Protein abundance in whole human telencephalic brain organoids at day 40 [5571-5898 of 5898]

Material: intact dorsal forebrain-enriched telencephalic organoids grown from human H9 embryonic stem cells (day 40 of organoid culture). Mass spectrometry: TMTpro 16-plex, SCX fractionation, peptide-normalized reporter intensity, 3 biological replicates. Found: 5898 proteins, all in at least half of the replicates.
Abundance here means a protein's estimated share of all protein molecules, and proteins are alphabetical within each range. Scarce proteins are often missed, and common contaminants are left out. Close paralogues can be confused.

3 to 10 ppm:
symbol	accession	description
ABCA3	Q99758	Phospholipid-transporting ATPase ABCA3
ABCC1	P33527	Multidrug resistance-associated protein 1
ACAP3	Q96P50	Arf-GAP with coiled-coil, ANK repeat and PH domain-containing protein 3
ADCK1	Q86TW2	AarF domain-containing protein kinase 1
ADGRA3	Q8IWK6	Adhesion G protein-coupled receptor A3
ADGRV1	Q8WXG9	Adhesion G-protein coupled receptor V1
AK5	Q9Y6K8	Adenylate kinase isoenzyme 5
ALAS1	P13196	5-aminolevulinate synthase, non-specific, mitochondrial
AMBRA1	Q9C0C7	Activating molecule in BECN1-regulated autophagy protein 1
AMOTL2	Q9Y2J4	Angiomotin-like protein 2
ANK3	Q12955	Ankyrin-3
APC2	O95996	Adenomatous polyposis coli protein 2
ARAP1	Q96P48	Arf-GAP with Rho-GAP domain, ANK repeat and PH domain-containing protein 1
ARFGEF2	Q9Y6D5	Brefeldin A-inhibited guanine nucleotide-exchange protein 2
ARHGAP18	Q8N392	Rho GTPase-activating protein 18
ARHGAP39	Q9C0H5	Rho GTPase-activating protein 39
ARHGAP44	Q17R89	Rho GTPase-activating protein 44
ARID5B	Q14865	AT-rich interactive domain-containing protein 5B
ATAD2B	Q9ULI0	ATPase family AAA domain-containing protein 2B
ATG2A	Q2TAZ0	Autophagy-related protein 2 homolog A
ATG2B	Q96BY7	Autophagy-related protein 2 homolog B
ATP11B	Q9Y2G3	Phospholipid-transporting ATPase IF
ATP13A2	Q9NQ11	Polyamine-transporting ATPase 13A2
BIRC2	Q13490	Baculoviral IAP repeat-containing protein 2
BRINP1	O60477	BMP/retinoic acid-inducible neural-specific protein 1
BRWD1	Q9NSI6	Bromodomain and WD repeat-containing protein 1
BRWD3	Q6RI45	Bromodomain and WD repeat-containing protein 3
C2CD2L	O14523	Phospholipid transfer protein C2CD2L
CABIN1	Q9Y6J0	Calcineurin-binding protein cabin-1
CAMKK1	Q8N5S9	Calcium/calmodulin-dependent protein kinase kinase 1
CARMIL3	Q8ND23	Capping protein, Arp2/3 and myosin-I linker protein 3
CASKIN1	Q8WXD9	Caskin-1
CBLB	Q13191	E3 ubiquitin-protein ligase CBL-B
CC2D2A	Q9P2K1	Coiled-coil and C2 domain-containing protein 2A
CDC42BPA	Q5VT25	Serine/threonine-protein kinase MRCK alpha
CDC7	O00311	Cell division cycle 7-related protein kinase
CDK13	Q14004	Cyclin-dependent kinase 13
CDK18	Q07002	Cyclin-dependent kinase 18
CDK5RAP1	Q96SZ6	Mitochondrial tRNA methylthiotransferase CDK5RAP1
CELSR1	Q9NYQ6	Cadherin EGF LAG seven-pass G-type receptor 1
CELSR3	Q9NYQ7	Cadherin EGF LAG seven-pass G-type receptor 3
CEP135	Q66GS9	Centrosomal protein of 135 kDa
CEP192	Q8TEP8	Centrosomal protein of 192 kDa
CEP250	Q9BV73	Centrosome-associated protein CEP250
CEP68	Q76N32	Centrosomal protein of 68 kDa
CHD5	Q8TDI0	Chromodomain-helicase-DNA-binding protein 5
CHD6	Q8TD26	Chromodomain-helicase-DNA-binding protein 6
CHPF	Q8IZ52	Chondroitin sulfate synthase 2
CHTF18	Q8WVB6	Chromosome transmission fidelity protein 18 homolog
CIC	Q96RK0	Protein capicua homolog
CMIP	Q8IY22	C-Maf-inducing protein
CNNM2	Q9H8M5	Metal transporter CNNM2
COL11A1	P12107	Collagen alpha-1(XI) chain
COL4A2	P08572	Collagen alpha-2(IV) chain
COL4A6	Q14031	Collagen alpha-6(IV) chain
COL5A1	P20908	Collagen alpha-1(V) chain
CPS1	P31327	Carbamoyl-phosphate synthase [ammonia], mitochondrial
CPVL	Q9H3G5	Probable serine carboxypeptidase CPVL
CROT	Q9UKG9	Peroxisomal carnitine O-octanoyltransferase
CSGALNACT2	Q8N6G5	Chondroitin sulfate N-acetylgalactosaminyltransferase 2
CWF19L2	Q2TBE0	CWF19-like protein 2
DACT1	Q9NYF0	Dapper homolog 1
DALRD3	Q5D0E6	DALR anticodon-binding domain-containing protein 3
DCHS1	Q96JQ0	Protocadherin-16
DIP2A	Q14689	Disco-interacting protein 2 homolog A
DNMBP	Q6XZF7	Dynamin-binding protein
DPP10	Q8N608	Inactive dipeptidyl peptidase 10
DST	Q03001	Dystonin
ELAPOR1	Q6UXG2	Endosome/lysosome-associated apoptosis and autophagy regulator 1
ELAPOR2	A8MWY0	Endosome/lysosome-associated apoptosis and autophagy regulator family member 2
EMILIN3	Q9NT22	EMILIN-3
ENGASE	Q8NFI3	Cytosolic endo-beta-N-acetylglucosaminidase
EPC1	Q9H2F5	Enhancer of polycomb homolog 1
EPHB1	P54762	Ephrin type-B receptor 1
FAM118A	Q9NWS6	Protein FAM118A
FAM124A	Q86V42	Protein FAM124A
FAM193B	Q96PV7	Protein FAM193B
FANCD2	Q9BXW9	Fanconi anemia group D2 protein
FARP2	O94887	FERM, ARHGEF and pleckstrin domain-containing protein 2
FASTKD2	Q9NYY8	FAST kinase domain-containing protein 2, mitochondrial
FAT3	Q8TDW7	Protocadherin Fat 3
FBN1	P35555	Fibrillin-1
FBN2	P35556	Fibrillin-2
FBXO38	Q6PIJ6	F-box only protein 38
FBXO6	Q9NRD1	F-box only protein 6
FCHSD1	Q86WN1	F-BAR and double SH3 domains protein 1
FGD3	Q5JSP0	FYVE, RhoGEF and PH domain-containing protein 3
FHIP2B	Q86V87	FHF complex subunit HOOK-interacting protein 2B
FLCN	Q8NFG4	Folliculin
FREM2	Q5SZK8	FRAS1-related extracellular matrix protein 2
FRMD4B	Q9Y2L6	FERM domain-containing protein 4B
FRMD5	Q7Z6J6	FERM domain-containing protein 5
FRYL	O94915	Protein furry homolog-like
GCC2	Q8IWJ2	GRIP and coiled-coil domain-containing protein 2
GCFC2	P16383	Intron Large complex component GCFC2
GIT2	Q14161	ARF GTPase-activating protein GIT2
GNB5	O14775	Guanine nucleotide-binding protein subunit beta-5
GOLGA4	Q13439	Golgin subfamily A member 4
GRAMD1B	Q3KR37	Protein Aster-B
GRIA1	P42261	Glutamate receptor 1
GRIN2B	Q13224	Glutamate receptor ionotropic, NMDA 2B
GRM2	Q14416	Metabotropic glutamate receptor 2
GRM5	P41594	Metabotropic glutamate receptor 5
GUCY1A1	Q02108	Guanylate cyclase soluble subunit alpha-1
HAPLN1	P10915	Hyaluronan and proteoglycan link protein 1
HEATR5A	Q86XA9	HEAT repeat-containing protein 5A
HEPACAM	Q14CZ8	Hepatic and glial cell adhesion molecule
HERC1	Q15751	Probable E3 ubiquitin-protein ligase HERC1
IFT122	Q9HBG6	Intraflagellar transport protein 122 homolog
IFT172	Q9UG01	Intraflagellar transport protein 172 homolog
INO80	Q9ULG1	Chromatin-remodeling ATPase INO80
INPP5B	P32019	Type II inositol 1,4,5-trisphosphate 5-phosphatase
INTS2	Q9H0H0	Integrator complex subunit 2
KAT6A	Q92794	Histone acetyltransferase KAT6A
KCTD3	Q9Y597	BTB/POZ domain-containing protein KCTD3
KDM2B	Q8NHM5	Lysine-specific demethylase 2B
KDM5A	P29375	Lysine-specific demethylase 5A
KIF20A	O95235	Kinesin-like protein KIF20A
KLHL25	Q9H0H3	Kelch-like protein 25
KLHL29	Q96CT2	Kelch-like protein 29
KMT2B	Q9UMN6	Histone-lysine N-methyltransferase 2B
LAMA5	O15230	Laminin subunit alpha-5
LCMT2	O60294	tRNA wybutosine-synthesizing protein 4
LENG8	Q96PV6	Leukocyte receptor cluster member 8
LETMD1	Q6P1Q0	LETM1 domain-containing protein 1
LIPE	Q05469	Hormone-sensitive lipase
LPIN2	Q92539	Phosphatidate phosphatase LPIN2
LRP6	O75581	Low-density lipoprotein receptor-related protein 6
LRRC7	Q96NW7	Leucine-rich repeat-containing protein 7
LRRTM2	O43300	Leucine-rich repeat transmembrane neuronal protein 2
LTN1	O94822	E3 ubiquitin-protein ligase listerin
LUZP1	Q86V48	Leucine zipper protein 1
LZTR1	Q8N653	Leucine-zipper-like transcriptional regulator 1
MAGEE1	Q9HCI5	Melanoma-associated antigen E1
MAN2A2	P49641	Alpha-mannosidase 2x
MAP3K20	Q9NYL2	Mitogen-activated protein kinase kinase kinase 20
MAP4K3	Q8IVH8	Mitogen-activated protein kinase kinase kinase kinase 3
MARK4	Q96L34	MAP/microtubule affinity-regulating kinase 4
MAST1	Q9Y2H9	Microtubule-associated serine/threonine-protein kinase 1
MBTPS1	Q14703	Membrane-bound transcription factor site-1 protease
ME1	P48163	NADP-dependent malic enzyme
MED13L	Q71F56	Mediator of RNA polymerase II transcription subunit 13-like
MGA	Q8IWI9	MAX gene-associated protein
MGRN1	O60291	E3 ubiquitin-protein ligase MGRN1
MIB1	Q86YT6	E3 ubiquitin-protein ligase MIB1
MIB2	Q96AX9	E3 ubiquitin-protein ligase MIB2
MIDEAS	Q6PJG2	Mitotic deacetylase-associated SANT domain protein
MME	P08473	Neprilysin
MON1B	Q7L1V2	Vacuolar fusion protein MON1 homolog B
MTMR3	Q13615	Phosphatidylinositol-3,5-bisphosphate 3-phosphatase MTMR3
MTMR9	Q96QG7	Myotubularin-related protein 9
MYT1L	Q9UL68	Myelin transcription factor 1-like protein
NAV3	Q8IVL0	Neuron navigator 3
NCAPD3	P42695	Condensin-2 complex subunit D3
NDOR1	Q9UHB4	NADPH-dependent diflavin oxidoreductase 1
NEBL	O76041	Nebulette
NEDD9	Q14511	Enhancer of filamentation 1
NEK1	Q96PY6	Serine/threonine-protein kinase Nek1
NEK4	P51957	Serine/threonine-protein kinase Nek4
NFATC4	Q14934	Nuclear factor of activated T-cells, cytoplasmic 4
NFX1	Q12986	Transcriptional repressor NF-X1
NGEF	Q8N5V2	Ephexin-1
NLRX1	Q86UT6	NLR family member X1
NOL8	Q76FK4	Nucleolar protein 8
NOTCH2	Q04721	Neurogenic locus notch homolog protein 2
NPR3	P17342	Atrial natriuretic peptide receptor 3
NRDE2	Q9H7Z3	Nuclear exosome regulator NRDE2
ODF2	Q5BJF6	Outer dense fiber protein 2
ORC4	O43929	Origin recognition complex subunit 4
OSBPL10	Q9BXB5	Oxysterol-binding protein-related protein 10
OSBPL5	Q9H0X9	Oxysterol-binding protein-related protein 5
P3H1	Q32P28	Prolyl 3-hydroxylase 1
PCDHA4	Q9UN74	Protocadherin alpha-4
PCDHGC4	Q9Y5F7	Protocadherin gamma-C4
PCLO	Q9Y6V0	Protein piccolo
PCNT	O95613	Pericentrin
PDE10A	Q9Y233	cAMP and cAMP-inhibited cGMP 3',5'-cyclic phosphodiesterase 10A
PDE1C	Q14123	Dual specificity calcium/calmodulin-dependent 3',5'-cyclic nucleotide phosphodiesterase 1C
PDE4D	Q08499	3',5'-cyclic-AMP phosphodiesterase 4D
PEX1	O43933	Peroxisomal ATPase PEX1
PEX5L	Q8IYB4	PEX5-related protein
PHF1	O43189	PHD finger protein 1
PHLPP1	O60346	PH domain leucine-rich repeat-containing protein phosphatase 1
PHRF1	Q9P1Y6	PHD and RING finger domain-containing protein 1
PIK3CB	P42338	Phosphatidylinositol 4,5-bisphosphate 3-kinase catalytic subunit beta isoform
PLCB4	Q15147	1-phosphatidylinositol 4,5-bisphosphate phosphodiesterase beta-4
PLEKHA6	Q9Y2H5	Pleckstrin homology domain-containing family A member 6
PLEKHG1	Q9ULL1	Pleckstrin homology domain-containing family G member 1
PLEKHG2	Q9H7P9	Pleckstrin homology domain-containing family G member 2
PLXNC1	O60486	Plexin-C1
PLXND1	Q9Y4D7	Plexin-D1
POLE	Q07864	DNA polymerase epsilon catalytic subunit A
POLG	P54098	DNA polymerase subunit gamma-1
POLR1A	O95602	DNA-directed RNA polymerase I subunit RPA1
POLRMT	O00411	DNA-directed RNA polymerase, mitochondrial
PPEF1	O14829	Serine/threonine-protein phosphatase with EF-hands 1
PRICKLE2	Q7Z3G6	Prickle-like protein 2
PRPF40B	Q6NWY9	Pre-mRNA-processing factor 40 homolog B
PSD	A5PKW4	PH and SEC7 domain-containing protein 1
PTCD1	O75127	Pentatricopeptide repeat-containing protein 1, mitochondrial
PTPN18	Q99952	Tyrosine-protein phosphatase non-receptor type 18
PTPRD	P23468	Receptor-type tyrosine-protein phosphatase delta
PTPRM	P28827	Receptor-type tyrosine-protein phosphatase mu
PTPRO	Q16827	Receptor-type tyrosine-protein phosphatase O
QSOX1	O00391	Sulfhydryl oxidase 1
RAB3IP	Q96QF0	Rab-3A-interacting protein
RALGPS1	Q5JS13	Ras-specific guanine nucleotide-releasing factor RalGPS1
RAPGEF6	Q8TEU7	Rap guanine nucleotide exchange factor 6
RECQL5	O94762	ATP-dependent DNA helicase Q5
RHPN2	Q8IUC4	Rhophilin-2
RNASEL	Q05823	2-5A-dependent ribonuclease
RNF169	Q8NCN4	E3 ubiquitin-protein ligase RNF169
RNF213	Q63HN8	E3 ubiquitin-protein ligase RNF213
ROBO1	Q9Y6N7	Roundabout homolog 1
RRN3	Q9NYV6	RNA polymerase I-specific transcription initiation factor RRN3
RSRC1	Q96IZ7	Serine/Arginine-related protein 53
SAMM50	Q9Y512	Sorting and assembly machinery component 50 homolog
SBNO1	A3KN83	Protein strawberry notch homolog 1
SCAF11	Q99590	Protein SCAF11
SCAP	Q12770	Sterol regulatory element-binding protein cleavage-activating protein
SDK2	Q58EX2	Protein sidekick-2
SECISBP2	Q96T21	Selenocysteine insertion sequence-binding protein 2
SEMA3F	Q13275	Semaphorin-3F
SETD1B	Q9UPS6	Histone-lysine N-methyltransferase SETD1B
SETX	Q7Z333	Probable helicase senataxin
SEZ6L2	Q6UXD5	Seizure 6-like protein 2
SH3GL3	Q99963	Endophilin-A3
SH3KBP1	Q96B97	SH3 domain-containing kinase-binding protein 1
SHANK2	Q9UPX8	SH3 and multiple ankyrin repeat domains protein 2
SIPA1L2	Q9P2F8	Signal-induced proliferation-associated 1-like protein 2
SIPA1L3	O60292	Signal-induced proliferation-associated 1-like protein 3
SLC12A6	Q9UHW9	Solute carrier family 12 member 6
SLC25A14	O95258	Brain mitochondrial carrier protein 1
SLC33A1	O00400	Acetyl-coenzyme A transporter 1
SLC6A11	P48066	Sodium- and chloride-dependent GABA transporter 3
SLX4	Q8IY92	Structure-specific endonuclease subunit SLX4
SMPD3	Q9NY59	Sphingomyelin phosphodiesterase 3
SNCAIP	Q9Y6H5	Synphilin-1
SNRK	Q9NRH2	SNF-related serine/threonine-protein kinase
SORCS2	Q96PQ0	VPS10 domain-containing receptor SorCS2
SPECC1	Q5M775	Cytospin-B
SPG11	Q96JI7	Spatacsin
SREBF2	Q12772	Sterol regulatory element-binding protein 2
ST18	O60284	Suppression of tumorigenicity 18 protein
ST3GAL6	Q9Y274	Type 2 lactosamine alpha-2,3-sialyltransferase
STAT6	P42226	Signal transducer and activator of transcription 6
STIM1	Q13586	Stromal interaction molecule 1
STXBP5	Q5T5C0	Syntaxin-binding protein 5
SUPT20H	Q8NEM7	Transcription factor SPT20 homolog
SYNE1	Q8NF91	Nesprin-1
SYNGAP1	Q96PV0	Ras/Rap GTPase-activating protein SynGAP
TACC2	O95359	Transforming acidic coiled-coil-containing protein 2
TANGO6	Q9C0B7	Transport and Golgi organization protein 6 homolog
TASOR2	Q5VWN6	Protein TASOR 2
TBC1D2B	Q9UPU7	TBC1 domain family member 2B
TBC1D8	O95759	TBC1 domain family member 8
TDRD7	Q8NHU6	Tudor domain-containing protein 7
THADA	Q6YHU6	tRNA (32-2'-O)-methyltransferase regulator THADA
THBS2	P35442	Thrombospondin-2
THRA	P10827	Thyroid hormone receptor alpha
TIGD1	Q96MW7	Tigger transposable element-derived protein 1
TMF1	P82094	TATA element modulatory factor
TNRC6B	Q9UPQ9	Trinucleotide repeat-containing gene 6B protein
TNRC6C	Q9HCJ0	Trinucleotide repeat-containing gene 6C protein
TOP3A	Q13472	DNA topoisomerase 3-alpha
TOPBP1	Q92547	DNA topoisomerase 2-binding protein 1
TRIM56	Q9BRZ2	E3 ubiquitin-protein ligase TRIM56
TRIM9	Q9C026	E3 ubiquitin-protein ligase TRIM9
TSR3	Q9UJK0	18S rRNA aminocarboxypropyltransferase
TTBK1	Q5TCY1	Tau-tubulin kinase 1
TTC13	Q8NBP0	Tetratricopeptide repeat protein 13
TTI1	O43156	TELO2-interacting protein 1 homolog
UBAC1	Q9BSL1	Ubiquitin-associated domain-containing protein 1
UBE3B	Q7Z3V4	Ubiquitin-protein ligase E3B
UBN2	Q6ZU65	Ubinuclein-2
UGGT2	Q9NYU1	UDP-glucose:glycoprotein glucosyltransferase 2
USP34	Q70CQ2	Ubiquitin carboxyl-terminal hydrolase 34
USP35	Q9P2H5	Ubiquitin carboxyl-terminal hydrolase 35
UVSSA	Q2YD98	UV-stimulated scaffold protein A
VPS13D	Q5THJ4	Intermembrane lipid transfer protein VPS13D
VPS9D1	Q9Y2B5	VPS9 domain-containing protein 1
VWA8	A3KMH1	von Willebrand factor A domain-containing protein 8
WDR17	Q8IZU2	WD repeat-containing protein 17
WDR81	Q562E7	WD repeat-containing protein 81
XYLT1	Q86Y38	Xylosyltransferase 1
ZBTB11	O95625	Zinc finger and BTB domain-containing protein 11
ZBTB40	Q9NUA8	Zinc finger and BTB domain-containing protein 40
ZEB2	O60315	Zinc finger E-box-binding homeobox 2
ZFC3H1	O60293	Zinc finger C3H1 domain-containing protein
ZFP1	Q6P2D0	Zinc finger protein 1 homolog
ZFYVE26	Q68DK2	Zinc finger FYVE domain-containing protein 26
ZNF282	Q9UDV7	Zinc finger protein 282
ZNF318	Q5VUA4	Zinc finger protein 318
ZNF516	Q92618	Zinc finger protein 516
ZNF521	Q96K83	Zinc finger protein 521
ZNF592	Q92610	Zinc finger protein 592
ZNF646	O15015	Zinc finger protein 646
ZNF667	Q5HYK9	Zinc finger protein 667
ZNF703	Q9H7S9	Zinc finger protein 703
ZNF827	Q17R98	Zinc finger protein 827
ZNF865	P0CJ78	Zinc finger protein 865

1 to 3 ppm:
gene_name	protein_id	protein
ADAMTS4	O75173	A disintegrin and metalloproteinase with thrombospondin motifs 4
ANKRD11	Q6UB99	Ankyrin repeat domain-containing protein 11
AP4B1	Q9Y6B7	AP-4 complex subunit beta-1
ARFGEF3	Q5TH69	Brefeldin A-inhibited guanine nucleotide-exchange protein 3
ARHGAP32	A7KAX9	Rho GTPase-activating protein 32
ARHGEF10L	Q9HCE6	Rho guanine nucleotide exchange factor 10-like protein
BLTP1	Q2LD37	Bridge-like lipid transfer protein family member 1
CUL9	Q8IWT3	Cullin-9
DISP2	A7MBM2	Protein dispatched homolog 2
EXTL3	O43909	Exostosin-like 3
GSE1	Q14687	Genetic suppressor element 1
HERC2	O95714	E3 ubiquitin-protein ligase HERC2
KMT2C	Q8NEZ4	Histone-lysine N-methyltransferase 2C
MINK1	Q8N4C8	Misshapen-like kinase 1
MYH14	Q7Z406	Myosin-14
MYO10	Q9HD67	Unconventional myosin-X
MYO9A	B2RTY4	Unconventional myosin-IXa
OSBP2	Q969R2	Oxysterol-binding protein 2
PRR14L	Q5THK1	Protein PRR14L
PTPN13	Q12923	Tyrosine-protein phosphatase non-receptor type 13
QSER1	Q2KHR3	Glutamine and serine-rich protein 1
SIPA1L1	O43166	Signal-induced proliferation-associated 1-like protein 1
SZT2	Q5T011	KICSTOR complex protein SZT2
TAOK3	Q9H2K8	Serine/threonine-protein kinase TAO3
TLE1	Q04724	Transducin-like enhancer protein 1
TRIM47	Q96LD4	E3 ubiquitin-protein ligase TRIM47
USP31	Q70CQ4	Ubiquitin carboxyl-terminal hydrolase 31